**GPNMB – PKD domain-containing protein in Felis catus [A0ABI7XZD3]**

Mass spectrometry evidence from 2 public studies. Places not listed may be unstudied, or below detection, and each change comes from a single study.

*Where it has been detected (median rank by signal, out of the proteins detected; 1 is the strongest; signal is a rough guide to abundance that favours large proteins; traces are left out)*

• renal medulla; no. 1300 of 2400 (1 study)
• renal cortex; no. 1600 of 2600 (1 study)
• oocytes; no. 2200 of 3200 (1 study)